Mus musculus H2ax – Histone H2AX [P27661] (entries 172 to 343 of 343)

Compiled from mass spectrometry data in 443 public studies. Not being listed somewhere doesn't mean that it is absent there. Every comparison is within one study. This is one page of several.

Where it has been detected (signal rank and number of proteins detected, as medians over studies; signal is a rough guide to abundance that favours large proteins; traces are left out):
- blood progenitor cells  no. 2000 of 8300 (1 study)
- forebrain  no. 1500 of 4700 (2 studies, 1100 to 1900)
- LLC cells  no. 1700 of 5500 (1 study)
- ovary  no. 1900 of 6900 (2 studies, 3 to 3800)
- bone marrow neutrophils  no. 1500 of 4000 (3 studies, 470 to 1700)
- lens fiber cells  no. 1200 of 2300 (1 study)
- B cells  no. 2100 of 6800 (2 studies, 1400 to 2800)
- cardiac endothelial cells  no. 1200 of 2100 (1 study)
- kidney (Mus musculus with Mouse kidney parvovirus)  no. 1200 of 2100 (1 study)
- cardiomyocytes  no. 2100 of 5800 (2 studies, 1700 to 2400)
- cardiac outflow tract  no. 2200 of 6200 (1 study)
- glomerular endothelial cells  no. 1800 of 4000 (1 study)
- calvarial osteoblasts  no. 2000 of 4800 (1 study)
- thoracic aorta  no. 2700 of 7900 (1 study)
- bone marrow-derived dendritic cells  no. 1600 of 2600 (1 study)
- prefrontal cortex  no. 2400 of 5100 (3 studies, 510 to 4100)
- blastocyst  no. 2300 of 4400 (3 studies, 60 to 4000)
- bone marrow-derived dendritic cells (Mus musculus with Murine coronavirus)  no. 1800 of 2600 (1 study)
- embryo head  no. 3200 of 7400 (1 study)
- podocytes  no. 2400 of 3500 (1 study)
- embryo  no. 3400 of 5700 (1 study)
- mammary xenograft tumor (Homo sapiens with Mus musculus)  no. 4200 of 8100 (1 study)
- gastruloids  no. 3500 of 5000 (1 study)
- diaphragm  no. 3900 of 6100 (1 study)

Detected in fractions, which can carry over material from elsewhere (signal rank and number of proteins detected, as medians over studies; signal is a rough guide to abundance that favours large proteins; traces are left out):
- stem cells, chromatin  no. 3 of 4300 (1 study)
- pluripotent stem cells, chromatin  no. 4 of 5600 (1 study)
- embryonic stem cells, mitotic chromosomes  no. 3 of 3100 (1 study)
- K7M2 cells, extracellular vesicles  no. 2 of 700 (1 study)
- embryonic stem cells, nucleus  no. 6 of 4900 (2 studies, 3 to 9)
- MIN6 cells, extracellular vesicles  no. 4 of 1100 (1 study)
- early differentiated embryonic stem cells, chromatin  no. 10 of 4200 (1 study)
- liver, pericentric heterochromatin  no. 8 of 2100 (1 study)
- cultured cancer cell lines, extracellular vesicles  no. 7 of 1400 (1 study)
- gonadal white adipocytes, culture medium  no. 19 of 6900 (1 study)
- brain, pericentric heterochromatin  no. 13 of 2800 (1 study)
- epiblast stem cells, chromatin  no. 16 of 4000 (1 study)
- GT1-7 cells, mitochondria  no. 30 of 3400 (1 study)
- prostate dorsolateral lobe, extracellular matrix  no. 19 of 1200 (1 study)
- forebrain excitatory neurons, nucleus  no. 27 of 2100 (1 study)
- Neuro-2a cells, insoluble fraction  no. 23 of 800 (1 study)
- lung, insoluble fraction  no. 37 of 2000 (1 study)
- brain endothelial cells, extracellular vesicles  no. 79 of 4900 (1 study)
- brain, nucleus  no. 63 of 3100 (1 study)
- Melan-A cells, extracellular vesicles  no. 34 of 830 (1 study)
- dermal fibroblasts, extracellular matrix  no. 15 of 110 (1 study)
- cancer-associated fibroblasts, culture medium  no. 85 of 3400 (1 study)
- cerebellum, synaptic membranes  no. 95 of 3000 (1 study)
- liver, nucleus  no. 93 of 2800 (1 study)
- AML12 cells, extracellular vesicles  no. 30 of 240 (1 study)
- lung, soluble fraction  no. 110 of 1900 (1 study)
- cerebral cortex, synaptosomes  no. 260 of 8100 (1 study)
- cerebral cortex, synaptic fraction  no. 130 of 1700 (1 study)
- cytotoxic T cells, extracellular vesicles  no. 130 of 1500 (1 study)
- striatum, synaptic membranes  no. 200 of 3000 (1 study)
- brown adipose tissue, mitochondria  no. 250 of 4300 (1 study)
- cytotoxic T cells, culture medium  no. 130 of 1000 (1 study)
- MC3T3-E1 osteoblasts, extracellular vesicles  no. 120 of 650 (1 study)
- embryonic stem cells, chromatin  no. 320 of 3700 (4 studies, 15 to 630)
- B16-F10 cells, extracellular vesicles  no. 200 of 1300 (1 study)
- cerebral cortex, cytosol  no. 500 of 8200 (1 study)
- spleen, integral membranes  no. 330 of 2200 (1 study)
- neocortex, polysomes  no. 320 of 2000 (1 study)
- kidney, nuclear extract  no. 680 of 7200 (1 study)
- embryonic fibroblasts, chromatin gradient fraction 4  no. 360 of 1900 (1 study)
- bone marrow c-Kit+ cells, culture medium  no. 270 of 1000 (1 study)
- MC3T3-E1 cells, matrix vesicles  no. 350 of 1600 (1 study)
- hippocampus, cytosol  no. 770 of 7800 (1 study)
- hippocampus, synaptic membranes  no. 470 of 2900 (1 study)
- lung, nuclear extract  no. 860 of 7400 (1 study)
- prefrontal cortex, synaptic membranes  no. 580 of 3100 (1 study)
- iKras PDAC cells, OOPS organic phase  no. 550 of 2600 (1 study)
- GT1-7 cells, light organelle pellet  no. 680 of 3500 (1 study)
- lung, integral membranes  no. 530 of 2200 (1 study)
- urinary bladder, integral membranes  no. 520 of 1800 (1 study)
- MH-S cells, extracellular vesicles  no. 850 of 4300 (1 study)
- liver, nuclear extract  no. 1100 of 6500 (1 study)
- T-cell blasts, exosomes  no. 850 of 3500 (1 study)

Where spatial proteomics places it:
- nucleus  liver
- nuclear chromatin  E14TG2a cells
- chromatin  E14TG2a cells

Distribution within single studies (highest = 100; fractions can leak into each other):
- spleen 100, cerebellum 31, lung 18, kidney 14, down to heart 8
- intestinal crypt (Paneth cell-enriched) 100, intestinal villus 55, intestinal smooth muscle 15
- liver pericentric heterochromatin 100, brain pericentric heterochromatin 43, brain nucleus 5, liver nucleus 4
- microglia 100, BV-2 cells 61
- dorsal spinal cord 100
- fractions of neural stem cells: nucleus 100, cytosol 2, whole 1
- fractions of 4T1 cells: blebbisomes 100, small extracellular vesicles 79, 2800 g pellet 61, large extracellular vesicles 27, down to motile vesicles 3

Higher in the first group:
- splenic follicular B cells from mice, sorted and activated in culture with anti-IgM and IL-4 for 24 h | Myc knockout vs control | 2x (n=3)
- B cells purified from lymph nodes of adult C57BL/6 mice | anti-CD40 (40 h) vs naive | 5.6x (n=3)
- B cells purified from lymph nodes of adult C57BL/6 mice | anti-IgM (40 h) vs naive | 3.6x (n=3)
- B cells purified from lymph nodes of adult C57BL/6 mice | anti-IgM + anti-CD40 (40 h) vs naive | 3.3x (n=3)
- B cells purified from lymph nodes of adult C57BL/6 mice | anti-IgM + anti-CD40 + IL-4 (40 h) vs naive | 3.3x (n=3)
- blastocysts from C57BL/6J female x PWK/PhJ male mice, cultured in vitro from 8-cell embryos vs full-grown oocytes of C57BL/6J female mice | blastocyst vs full-grown oocyte | 17x (n=2)
- bronchoalveolar lavage fluid of mice | LPS (48 h) vs unchallenged, wild type mice | 6.9x
- bronchoalveolar lavage fluid of mice | LPS (48 h) vs unchallenged, mannose receptor knockout mice | 11x
- naive CD4 T cells sorted from lymph nodes of mice | Cct8 knockout vs wild type, resting | 1.7x (n=3)
- decellularized extracellular matrix of colon from mice | DSS colitis day 38 vs healthy | 33x (n=5)
- epididymal visceral white adipose tissue of mice | 8 weeks high-fat diet vs 8 weeks regular chow | 1.8x (n=5)
- mouse embryonic stem cell-derived gastruloids | 72 h vs 0 h | 1.9x (n=3)
- neutrophils differentiated from mouse Hoxb8 cells for 4 days vs mouse Hoxb8 cell-derived progenitors, before differentiation | day 4 neutrophils vs day 0 progenitors, control cells | 2.7x (n=3)
- whole lenses of postnatal day 1 C57BL/6J mice | K6W-Ub transgenic vs wild type, at postnatal day 1 | 2x (n=3)
- whole lenses of postnatal day 30 C57BL/6J mice vs whole lenses of postnatal day 1 C57BL/6J mice | postnatal day 30 vs postnatal day 1, wild type | 1.5x (n=3)
- liver of C57BL/6N-background mice | Apc/Smad4 intestinal cancer cachexia vs wild-type littermates, males | 1.4x (n=2)
- liver of male C57BL/6 mice | CCl4 vs olive oil control | 1.6x (n=3)
- cytoplasmic fraction of livers from 3-month-old C57BL/6 mice | hepatocyte-specific Atg7 knockout vs control | 6.6x
- sorted male germ cells from mouse testis | round spermatids vs late diplotene spermatocytes | 2.3x (n=3)

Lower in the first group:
- primary B cells from mouse lymph nodes | activated vs naive | quantified only in Naive (n=3)
- B cells purified from lymph nodes of adult C57BL/6 mice | anti-CD40 + IL-4 (40 h) vs naive | quantified only in naive (n=3)
- B cells purified from lymph nodes of adult C57BL/6 mice | anti-IgM + IL-4 (40 h) vs naive | quantified only in naive (n=3)
- mouse embryonic stem cell-derived gastruloids | 48 h vs 0 h | 1.6x (n=3)
- mouse embryonic stem cell-derived gastruloids | 96 h vs 0 h | 1.6x (n=3)
- heart of young mice | cardiac-specific Cox10 knockout vs wild type | 1.5x (n=5)
- hypothalamus of male diet-induced obese C57BL/6J mice | GLP-1RA vs vehicle | 1.6x (n=5)
- kidney of C57BL/6J mice | 4 weeks vs 1 week of age | 1.8x (n=10)
- whole lenses of postnatal day 1 C57BL/6J mice vs whole lenses of embryonic day 15.5 C57BL/6J mice | postnatal day 1 vs embryonic day 15.5, wild type | 3.7x (n=3)
- peptidisc membrane protein library from liver of mice | high-fat diet with ethanol in drinking water vs untreated | 1.8x (n=3)
- quiescent primary lung fibroblasts from mice, grown to confluence in culture | 450 mOsm/l medium vs 350 mOsm/l control, both at 37 °C | 1.4x (n=2)
- quiescent primary lung fibroblasts from mice, grown to confluence in culture | 32 °C vs 37 °C, both in 350 mOsm/l medium | 1.6x (n=2)
- extracellular vesicles from mouse macrophage cultures | Ba-EVs (periodontitis model) vs control EVs | 3.2x (n=3)
- matrix vesicles isolated from extracellular matrix of MC3T3-E1 mouse osteoblast cultures | day 21 vs day 7 of osteogenic differentiation | 1.5x (n=3)
- naive CD4+ T cells purified from spleens of mice | 24 h activation with anti-CD3/CD28 vs resting, young mice | 2.9x (n=3)
- oocytes isolated from mouse ovaries | postnatal day 10 vs day 5 | 2.8x (n=6)
- oocytes isolated from mouse ovaries | postnatal day 15 vs day 10 | 1.8x (n=6)
- islets of Langerhans from young adult mice | beta-cell Atg7 knockout vs littermate control | 1.4x (n=3)
- retinas of young adult C57BL/6J mice raised in the dark until P28 then in cyclic light | rd10 retinal degeneration vs wild type | 1.9x (n=6)
- sorted male germ cells from mouse testis | zygotene vs leptotene spermatocytes | 2.1x (n=3)
- in vitro polarised CD4+ T cells from spleen and lymph nodes of mice | pathogenic Th2 (TSLP + anti-GITR) vs classical Th2 polarisation, in HDAC1 knockout cells | 1.3x (n=4)

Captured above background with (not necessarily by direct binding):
- BioID streptavidin pull-downs from cultured mouse cortical neurons | MECP2 BioID pull-down vs luciferase BioID control | 5x (n=3)
- biotin-phenol proximity-labeled streptavidin pull-downs from AAV-infected primary mouse cortical neurons | APEX2-CDK3 proximity labeling vs control AAV | 7.8x (n=3)
- anti-HA pull-downs from nuclear extracts of mouse E14TG2a embryonic stem cells | 3xHA-E2F6 pull-down vs control pull-down | 4.7x (n=5)
- mitotic lysate pellet of metaphase-arrested mouse E14Tg2a embryonic stem cells | flow-sorted mitotic chromosomes vs mitotic lysate pellet | 12x (n=3)
- streptavidin pull-downs from mouse embryonic stem cells | ADNP2-Avi-3xFLAG pull-down vs untagged parental control | 2.1x (n=3)
- streptavidin pull-downs from mouse embryonic stem cells | ADNP-FKBP-3xFLAG-Avi pull-down vs untagged parental control | 3.3x (n=3)
- anti-pSer2-RNAPII immunoprecipitates from mouse embryonic fibroblasts vs anti-IgG control immunoprecipitates from mouse embryonic fibroblasts | pSer2-RNAPII pull-down vs IgG control | 2.4x (n=3)

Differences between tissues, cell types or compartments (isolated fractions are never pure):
- extracellular vesicles from mouse 4T1 breast cancer cells | MoVes vs small EVs | 23x lower (n=3)
- extracellular vesicles from mouse 4T1 breast cancer cells | MoVes vs large EVs | 10x lower (n=3)
- Mus musculus | brain capillary fraction vs whole brain lysate | 8x higher (n=4)
- Mus musculus synaptic membranes | cerebellum vs hippocampus, males | 2.4x higher (n=4)
- Mus musculus | dentate gyrus granule cells vs CA pyramidal cells | 3.3x higher (n=2)
- Mus musculus | dorsal spinal cord vs dorsal root ganglia | quantified only in Spinal cord (n=6)
- laser-capture microdissected regions of mouse small intestine | crypt region (Paneth cell-enriched) vs smooth muscle | 6.2x higher (n=3)
- Mus musculus | kidney vs brain | 1.6x higher (n=2)
- Mus musculus nuclear extract | kidney vs liver, ZT4 | 1.8x higher (n=3)
- Mus musculus | abscess vs cortex, 4 days post infection | 1.7x higher (n=3)
- Mus musculus liver | pericentric heterochromatin vs whole nuclei, liver | 16x higher (n=3)
- Mus musculus membranes | lung vs liver | 2.9x lower (n=3)
- Mus musculus nuclear extract | lung vs liver, ZT10 | 2.7x higher (n=3)
- mouse neural stem cells | nucleus vs whole cell input | 82x higher (n=4)
- mouse neural stem cells | nucleus vs cytosol | 47x higher (n=4)
- Mus musculus T-cell blasts | TIS vs parental cell lysate | 210x lower (n=3)
- Mus musculus T-cell blasts | TIS vs parental cell lysate | 300x lower (n=3)
- Mus musculus T-cell blasts | exosomes vs parental cell lysate | 2.7x lower (n=3)
- Mus musculus | telencephalon vs cerebellum | 2.8x lower (n=4)

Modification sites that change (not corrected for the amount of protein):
- K120 ubiquitylation (GlyGly on lysine) (P27661): tibialis anterior muscle of adult C57BL/6 mice electroporated with plasmid | MuRF1 overexpression vs empty vector control | 4.9x lower (n=4)
- S122 phosphorylation (P27661): mouse Ba/F3 pro-B cells expressing JAK2 | JAK2 V617F vs wild-type JAK2, both untreated | 10x higher (n=4)
- S122 phosphorylation (P27661): mouse Ba/F3 pro-B cells expressing JAK2 | EPO vs untreated, wild-type JAK2 | 18x higher (n=4)
- S122 phosphorylation (P27661): mouse Ba/F3 cells expressing FLT3-ITD with the insertion in the juxtamembrane domain | quizartinib (24 h) vs untreated | 2.7x lower (n=4)
- S137 phosphorylation (P27661): mouse Ba/F3 pro-B cells expressing JAK2 | JAK2 V617F vs wild-type JAK2, both untreated | 1.8x lower (n=4)
- S137 phosphorylation (P27661): mouse Ba/F3 pro-B cells expressing JAK2 | EPO vs untreated, wild-type JAK2 | 1.9x lower (n=4)
- S137 phosphorylation (P27661): mouse embryonic stem cells (E14TG2a) differentiated towards epiblast-like cells | 72 h of epiblast-like cell induction vs untreated | 4.6x higher (n=4)
- S137 and/or S140 phosphorylation (P27661): mouse 3T3-L1 adipocytes differentiated in culture | chronic insulin vs untreated, both insulin-stimulated | 7.2x lower (n=4)
- S137 and/or S140 phosphorylation (P27661): mouse 3T3-L1 adipocytes differentiated in culture | dexamethasone vs untreated, both insulin-stimulated | 2.5x lower (n=4)
- S137 and/or S140 phosphorylation (P27661): mouse 3T3-L1 adipocytes differentiated in culture | TNF vs untreated, both insulin-stimulated | 1.8x higher (n=4)
- S137 and/or S140 phosphorylation (P27661): mouse 3T3-L1 adipocytes differentiated in culture | antimycin A vs untreated, both insulin-stimulated | 2x lower (n=4); this study has 2 more such comparisons
- S140 phosphorylation (P27661): mouse Ba/F3 pro-B cells expressing JAK2 | JAK2 V617F vs wild-type JAK2, both untreated | 1.8x lower (n=4)
- S140 phosphorylation (P27661): mouse Ba/F3 pro-B cells expressing JAK2 | EPO vs untreated, wild-type JAK2 | 1.6x lower (n=4)
- S140 phosphorylation (P27661): mouse Ba/F3 cells expressing FLT3-ITD with the insertion in the juxtamembrane domain | quizartinib (24 h) vs untreated | 4.9x higher (n=4)
- S140 phosphorylation (P27661): mouse embryonic stem cells (E14TG2a) differentiated towards epiblast-like cells | 72 h of epiblast-like cell induction vs untreated | 5.5x higher (n=4)
- S140 phosphorylation (P27661): Erk1-knockout, Erk2-null mouse embryonic stem cells expressing analogue-sensitive Erk2 Q103A and inducible cRAF-ErT2 | 1-NM-PP1 vs DMSO pretreatment, both with 4OHT induction | 1.5x lower (n=3)
- S140 phosphorylation (P27661): hippocampus of adult male C57BL/6N mice | pilocarpine-induced status epilepticus vs mock treatment, both 4 h after, diazepam given to both | 1.6x higher (n=4)
- S140 phosphorylation (P27661): quiescent primary lung fibroblasts from mice, grown to confluence in culture | 32 °C vs 37 °C, both in 350 mOsm/l medium | 1.6x lower (n=2)
- Y143 phosphorylation (P27661): hippocampus of adult male C57BL/6N mice | pilocarpine-induced status epilepticus vs mock treatment, both 4 h after, diazepam given to both | 1.5x higher (n=4)